# ATP-dependent RNA helicase DDX3Y (Ddx3y) in Mus musculus [Q62095]

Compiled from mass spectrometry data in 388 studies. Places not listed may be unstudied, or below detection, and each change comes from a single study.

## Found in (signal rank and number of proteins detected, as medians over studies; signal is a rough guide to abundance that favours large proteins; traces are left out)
immortalized macrophages	no. 140 of 4900 (1 study)
lung fibroblasts	no. 190 of 7100 (1 study)
Th2 cells	no. 200 of 7200 (2 studies, 160 to 250)
hematopoietic progenitor cells	no. 330 of 6600 (1 study)
forebrain	no. 360 of 7600 (1 study)
colon (Mus musculus with Citrobacter rodentium)	no. 300 of 4700 (1 study)
RAW264.7 cells (Mus musculus with Streptococcus suis)	no. 240 of 2800 (1 study)
large intestine	no. 410 of 7300 (1 study)
spinal cord macrophages	no. 450 of 8400 (1 study)
pancreatic cancer organoids	no. 380 of 5100 (1 study)
pancreas	no. 450 of 7000 (3 studies, 340 to 3900)
granulosa cells	no. 310 of 3200 (1 study)
thalamus	no. 540 of 8800 (1 study)
gonadal adipose tissue	no. 510 of 6400 (1 study)
hippocampal slice culture	no. 370 of 1800 (1 study)
left atrium	no. 660 of 5500 (1 study)
muscle	no. 420 of 2200 (2 studies, 290 to 550)
subcutaneous adipose tissue	no. 850 of 8700 (1 study)
right atrium	no. 690 of 5500 (1 study)
aortic arch	no. 390 of 1700 (1 study)
lung adenocarcinoma cells	no. 720 of 5500 (1 study)
visceral adipose tissue	no. 910 of 8700 (1 study)
splenic red pulp macrophages	no. 810 of 6400 (1 study)
peritoneal macrophages	no. 840 of 6800 (1 study)
Paneth cells (Mus musculus with Salmonella enterica)	no. 700 of 4600 (1 study)
Paneth cells	no. 720 of 4600 (1 study)
peritoneal mast cells	no. 770 of 4700 (1 study)
primary neurons	no. 1200 of 9200 (1 study)
brown adipose tissue	no. 840 of 4700 (5 studies, 620 to 3600)
peritoneal exudate cells	no. 850 of 4700 (1 study)
MII oocytes	no. 760 of 3800 (2 studies, 200 to 1300)
induced regulatory T cells	no. 790 of 3800 (1 study)
bone marrow-derived dendritic cells	no. 730 of 3200 (1 study)
lens fiber cells	no. 640 of 2400 (1 study)
quadriceps muscle	no. 870 of 4200 (2 studies)
cancer-associated fibroblasts	no. 1000 of 5500 (1 study)
tail tendon	no. 760 of 2300 (1 study)
AML12 cells	no. 950 of 3700 (1 study)
embryonic stem cells	no. 1100 of 4900 (20 studies, middle half 770 to 1700)
small intestine	no. 1300 of 6000 (2 studies, 360 to 2300)
calvarial osteoblasts	no. 1200 of 4800 (1 study)
soleus muscle	no. 1200 of 4800 (3 studies, 900 to 3000)
preCFU-E bone marrow progenitors	no. 1300 of 4400 (1 study)
retinal progenitor cells	no. 1300 of 4700 (1 study)
medial prefrontal cortex	no. 980 of 2400 (1 study)
pericytes	no. 1400 of 5000 (1 study)
cortical GFP-negative cells	no. 1300 of 3900 (2 studies, 210 to 2300)
E0771 cells	no. 1600 of 6000 (1 study)
spermatocytes	no. 1700 of 7000 (1 study)
skin fibroblasts	no. 1500 of 5400 (1 study)
MutuDC cells	no. 1500 of 5200 (1 study)
spinal cord neural stem cells	no. 1600 of 5400 (1 study)
rectus femoris muscle	no. 1100 of 2700 (1 study)
pancreatic cancer cells	no. 1800 of 7100 (1 study)
mammary tumor cells	no. 1200 of 2700 (1 study)
mIMCD-3 cells	no. 1600 of 5100 (2 studies, 1100 to 2200)
activated CD4+ T cells	no. 1600 of 4600 (2 studies, 1400 to 1700)
Hoxb8 progenitor cells	no. 1600 of 4800 (1 study)
heart left ventricle	no. 1500 of 4200 (5 studies, 890 to 2700)
diaphragm	no. 1800 of 6100 (1 study)
testis	no. 2100 of 7800 (4 studies, 1600 to 5000)
cardiac endothelial cells	no. 1100 of 2100 (1 study)
liver endothelial cells	no. 1500 of 4100 (1 study)
neural stem cells	no. 1900 of 6000 (2 studies, 690 to 3100)
bone marrow pro/pre-B cells	no. 1600 of 4200 (1 study)
tibialis anterior muscle	no. 1300 of 3000 (1 study)
skeletal muscle	no. 1500 of 3700 (6 studies, 280 to 3700)
CGR8 cells	no. 1900 of 6000 (1 study)
gastrocnemius muscle	no. 1700 of 4700 (2 studies, 820 to 2600)
LM3 cells	no. 1900 of 5800 (1 study)
embryonic cerebral cortex	no. 1900 of 5300 (1 study)
marginal zone B cells	no. 1800 of 4900 (1 study)
splenic marginal zone B cells	no. 1800 of 4900 (1 study)
subcutaneous white adipose tissue	no. 2000 of 5900 (2 studies, 550 to 3500)
retina	no. 2000 of 6100 (5 studies, 330 to 3500)
bone marrow neutrophils	no. 1700 of 4200 (1 study)
cerebral cortex	no. 2200 of 6700 (8 studies, middle half 1200 to 3300)
heart	no. 1800 of 4400 (15 studies, middle half 1100 to 2700)
microglia	no. 2100 of 6300 (7 studies, 470 to 4500)
embryonic fibroblasts	no. 1900 of 4900 (14 studies, middle half 1500 to 3500)
N9 microglia	no. 2200 of 6300 (1 study)
lung	no. 2200 of 6300 (9 studies, middle half 880 to 4200)
Pfa1 cells	no. 1800 of 4100 (1 study)
colon epithelial cells	no. 1800 of 3900 (2 studies, 1500 to 2000)
CD4+ T cells	no. 2200 of 6100 (5 studies, 640 to 4200)
bone marrow	no. 2500 of 7600 (2 studies, 240 to 4700)
neuroblastoma tumor	no. 2600 of 8200 (2 studies, 810 to 4400)
liver	no. 2000 of 5000 (58 studies, middle half 990 to 2700)
CD8+ T cells	no. 2300 of 6200 (8 studies, middle half 1200 to 2800)
skeletal muscle fibers	no. 1200 of 1800 (1 study)
blood progenitor cells	no. 2600 of 8300 (1 study)
glomeruli	no. 2900 of 9700 (1 study)
cecum	no. 1900 of 4200 (1 study)
kidney medullary cells	no. 1900 of 4200 (1 study)
T cells	no. 1900 of 3900 (2 studies, 900 to 2800)
preMegE bone marrow progenitors	no. 2000 of 4200 (1 study)
Purkinje cells	no. 1500 of 2600 (1 study)
NIH-3T3 cells	no. 2200 of 5300 (4 studies, 550 to 2700)
naive CD8+ T cells	no. 2000 of 4300 (1 study)
left ventricle	no. 2200 of 5200 (2 studies, 750 to 3700)
Hoxb8-derived neutrophils	no. 1900 of 3900 (1 study)
reticulocytes	no. 1600 of 2700 (1 study)
Ba/F3 cells	no. 2300 of 5700 (1 study)
forepaw	no. 1800 of 3500 (1 study)
pulmonary artery smooth muscle cells	no. 1500 of 2200 (1 study)
head	no. 2400 of 5800 (1 study)
colon	no. 1900 of 3900 (7 studies, 710 to 4700)
neural retina	no. 2500 of 6200 (2 studies, 1400 to 3500)
adipose tissue	no. 2600 of 6500 (1 study)
osteoclasts	no. 1900 of 3400 (1 study)
cultured microglia	no. 2700 of 7000 (1 study)
Hoxb8-derived macrophages	no. 2400 of 5100 (2 studies, 700 to 4100)
cytotoxic T cells	no. 2700 of 6700 (4 studies, 1700 to 4000)
kidney	no. 2600 of 5900 (13 studies, middle half 1400 to 3300)
B cells	no. 2600 of 6000 (1 study)
striatum	no. 3000 of 7800 (3 studies, 1700 to 3500)
AML cells	no. 2500 of 5600 (1 study)
back skin	no. 2100 of 3600 (1 study)
spermatogonia	no. 2900 of 7300 (1 study)
brain	no. 2700 of 6100 (21 studies, middle half 2400 to 3800)
pancreatic islets	no. 2600 of 5500 (5 studies, 390 to 3700)
cortical astrocytes	no. 2800 of 6500 (1 study)
macrophages	no. 2600 of 5500 (2 studies, 2300 to 3000)
prefrontal cortex	no. 2800 of 6300 (2 studies, 2600 to 3000)
hippocampus	no. 2500 of 5000 (13 studies, middle half 740 to 3000)
mixed forebrain culture	no. 2000 of 3300 (1 study)
embryo	no. 2700 of 5700 (1 study)
bEnd.3 cells	no. 2600 of 5300 (2 studies, 1900 to 3400)
epididymal white adipose tissue	no. 2600 of 5500 (2 studies, 2300 to 3000)
brain endothelial cells	no. 2600 of 4900 (2 studies, 2500 to 2600)
primary myoblasts	no. 2400 of 4100 (1 study)
cortical neurons	no. 2700 of 5500 (5 studies, 1700 to 3700)
liver sinusoidal endothelial cells	no. 3000 of 6500 (1 study)
cerebellum	no. 2900 of 6000 (3 studies, 900 to 4400)
hippocampal CA pyramidal cell layer	no. 2300 of 3800 (1 study)
skin	no. 2700 of 5100 (2 studies, 1300 to 4200)
spleen B cells	no. 2800 of 5300 (1 study)
fibroblasts	no. 2700 of 4800 (1 study)
bone marrow monocytes	no. 2500 of 4100 (1 study)
lymph node T cells	no. 3300 of 7000 (1 study)
glomerular endothelial cells	no. 2500 of 4000 (1 study)
mesangial cells	no. 2300 of 3500 (1 study)
cortical neurons (Mus musculus with West Nile virus)	no. 2800 of 4800 (1 study)
spleen	no. 3400 of 7000 (10 studies, middle half 2200 to 3900)
thoracic aorta	no. 3600 of 7900 (1 study)
IMG microglial cells	no. 3500 of 7700 (2 studies, 3300 to 3800)
cortex	no. 2600 of 4200 (1 study)
anterior presomitic mesoderm	no. 3500 of 7500 (1 study)
MIN6 cells	no. 3100 of 5600 (2 studies, 2000 to 4200)
nucleus pulposus	no. 2700 of 4300 (1 study)
blastocyst	no. 2900 of 5100 (2 studies, 2700 to 3200)
bone marrow-derived macrophages	no. 2900 of 4800 (6 studies, 640 to 4200)
lung tumor	no. 3000 of 5000 (2 studies, 2700 to 3200)
kidney glomerulus	no. 3900 of 8800 (1 study)
stomach	no. 3700 of 7700 (3 studies, 340 to 4600)
lung neutrophils	no. 2700 of 4200 (1 study)
neocortex	no. 3000 of 5100 (1 study)
hypothalamus	no. 3400 of 6600 (2 studies, 2400 to 4400)
dentate gyrus	no. 3000 of 4700 (1 study)
astrocytes	no. 3400 of 6200 (1 study)
pluripotent stem cells	no. 3600 of 7000 (1 study)
spinal cord stem cell cultures	no. 3100 of 4900 (1 study)
NSC-34 cells	no. 3500 of 6300 (1 study)
kidney tubules	no. 3500 of 6100 (2 studies, 3400 to 3600)
ileum	no. 3500 of 6100 (1 study)
BV-2 cells	no. 4100 of 8100 (1 study)
proximal colon	no. 3500 of 5900 (1 study)
posterior presomitic mesoderm	no. 3900 of 7400 (1 study)
distal colon	no. 3600 of 6000 (1 study)
natural killer cells	no. 3200 of 4600 (1 study)
gonadal white adipocytes	no. 4100 of 7600 (1 study)
somites	no. 4200 of 7500 (1 study)
B16 cells	no. 3700 of 5600 (1 study)
hippocampal neurons	no. 4200 of 7300 (2 studies, 3600 to 4900)
intestine	no. 4400 of 7600 (3 studies, 1300 to 5000)
embryo head	no. 4300 of 7400 (1 study)
dorsal root ganglion	no. 4700 of 8800 (2 studies, 4600 to 4800)
thymus	no. 4600 of 7800 (3 studies, 1700 to 5300)
round spermatids	no. 4600 of 7000 (1 study)
sciatic nerve	no. 4800 of 7200 (3 studies, 1900 to 4800)

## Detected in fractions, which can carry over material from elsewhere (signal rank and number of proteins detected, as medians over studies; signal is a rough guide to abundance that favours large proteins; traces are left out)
RAW264.7 cells, phagosomes	no. 63 of 2800 (1 study)
forebrain excitatory neurons, nucleus	no. 230 of 2100 (1 study)
bone marrow-derived macrophages, phagosomes	no. 320 of 2100 (1 study)
liver, cytoplasm	no. 610 of 6600 (1 study)
cerebral cortex, cytosol	no. 700 of 8200 (1 study)
B16-F10 cells, protein aggregates	no. 300 of 1400 (1 study)
iKras PDAC cells, RNA-bound proteins (OOPS interface)	no. 430 of 2200 (1 study)
macrophages, ribosomes	no. 360 of 1400 (1 study)
embryonic stem cells, mitotic chromosomes	no. 550 of 3100 (1 study)
hippocampus, cytosol	no. 900 of 7800 (1 study)
stem cells, chromatin	no. 760 of 4600 (1 study)
brain and spinal cord, myelin	no. 850 of 4400 (1 study)
J774 macrophages, light membranes	no. 720 of 3100 (1 study)
induced regulatory T cells, cell surface	no. 640 of 2400 (1 study)
heart, membranes	no. 720 of 2700 (1 study)
brain, pericentric heterochromatin	no. 780 of 2800 (1 study)
embryonic stem cells, nuclear extract	no. 850 of 3200 (2 studies, 550 to 1100)
brain, synaptoneurosomes	no. 970 of 4300 (1 study)
cerebral cortex, synaptosomes	no. 1400 of 8100 (1 study)
skeletal muscle, soluble fraction	no. 870 of 3100 (1 study)
hippocampus, synaptosomes	no. 1500 of 8100 (1 study)
liver, post-nuclear supernatant	no. 1000 of 3800 (1 study)
embryonic stem cells, cytosol	no. 990 of 3300 (1 study)
striatum, synaptosomes	no. 1800 of 7800 (1 study)
brain microvessels, microvascular fragments	no. 2700 of 9100 (1 study)

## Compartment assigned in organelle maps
nucleus	liver

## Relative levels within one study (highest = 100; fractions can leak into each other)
liver 100, brain 48, kidney 48
cultured microglia 100, BV-2 cells 50, microglia 35
liver 100, brain 65, kidney 56
liver 100, stomach 90, bone marrow 90, lung 74, down to heart 42

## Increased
primary B cells from mouse lymph nodes, activated in culture; LPS + IL-4 stimulation vs naive: 2.5x (n=3)
blastocysts from C57BL/6J female x PWK/PhJ male mice, cultured in vitro from 8-cell embryos vs full-grown oocytes of C57BL/6J female mice; blastocyst vs full-grown oocyte: quantified only in Blastocyst (n=2)
cytoplasmic fraction of bone marrow cells from INR leukemic mice co-cultured with bone marrow endothelial cells; Compound 27 Elovl1 inhibitor (5 days) vs vehicle: 1.5x (n=3)
CD8+ T cells from wild-type mice; CD3/CD28 stimulation for 48 h vs not stimulated, Foxk1 knockout: 2.3x (n=4)
kidney of adult male C57Bl6 mice; 30% caloric restriction vs ad libitum feeding, both with vehicle: 2.6x (n=5)
kidney of male mice; ischemia-reperfusion injury vs sham, both on control diet: 1.5x (n=3)
lungs of adult mice with doxycycline-inducible Nedd4-2 deletion in lung epithelial cells and littermate controls; Nedd4-2 conditional knockout vs control, both on vehicle food: 1.6x (n=8)
oocytes isolated from mouse ovaries; postnatal day 5 vs day 2: 2.6x (n=6)

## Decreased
mouse E14Tg2a embryonic stem cells; 2iL to serum/LIF for 7 days vs 2iL: 1.5x (n=3)
matrix vesicles isolated from extracellular matrix of MC3T3-E1 mouse osteoblast cultures; day 21 vs day 7 of osteogenic differentiation: 1.7x (n=3)
allograft tumors of mouse melanoma cells grown in C57BL/6 mice; Ndufs4 knockout vs non-targeting control: 1.4x (n=4)
oocytes isolated from mouse ovaries; postnatal day 15 vs day 10: 2.7x (n=6)

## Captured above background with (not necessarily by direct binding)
biotin-poly-dG (15-mer) pull-downs from brain lysate of 16-week-old C57BL/6J mice vs biotin-poly-dA (15-mer) pull-downs from brain lysate of 16-week-old C57BL/6J mice; poly-dG pull-down vs poly-dA pull-down: 14x (n=2)
anti-GR ChIP pull-downs from mouse embryonic fibroblasts; anti-GR pull-down vs IgG pull-down, in wild-type cells: quantified only in wild-type GR (n=3)
anti-FLAG pull-downs from Eif4a2-knockout mouse embryonic stem cells; FLAG-Eif4a2 isoform 1 pull-down vs empty FLAG vector: 2.6x (n=3)
biotinylated proteins captured from hippocampal CA1 pyramidal neurons of mice; PSD95 intrabody-TurboID vs control TurboID, wild-type mice, 1 month: 2.4x (n=4)
biotinylated proteins captured from hippocampal CA1 pyramidal neurons of mice; PSD95 intrabody-TurboID vs control TurboID, AppNL-G-F mice, 1 month: 2.7x (n=4)
biotinylated proteins captured from hippocampal CA1 pyramidal neurons of mice; PSD95 intrabody-TurboID vs control TurboID: 2.5x (n=4)
biotinylated proteins captured from hippocampal CA1 pyramidal neurons of mice; Homer1 intrabody-TurboID vs control TurboID: 4.7x (n=4)
streptavidin pull-downs of APEX2-biotinylated proteins from the substantia nigra pars compacta of adult mice with Anxa1-Cre-targeted dopamine neurons; Anxa1-Cre APEX2 pull-down vs Cre-negative control, Lrrk2 G2019S vehicle: 5.4x (n=3)

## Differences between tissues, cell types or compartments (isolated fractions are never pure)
Mus musculus; Lgr5-high cells vs Lgr5-low cells: 1.6x higher (n=12)
Mus musculus; liver vs brain: 2.1x higher (n=2)
Mus musculus; liver vs brain: 1.5x higher (n=2)
Mus musculus; thymus vs spleen: 1.5x higher (n=3)

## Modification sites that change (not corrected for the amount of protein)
S409 phosphorylation (Q62095): hippocampus of adult male C57BL/6N mice; pilocarpine-induced status epilepticus vs mock treatment, both 4 h after, diazepam given to both: 1.3x higher (n=4)
S592 phosphorylation (Q62095): ULK1/ULK2 double knockout mouse embryonic fibroblasts; HBSS starvation (1 h) vs fed DMEM, in ULK1-re-expressing cells: 2.2x lower (n=5)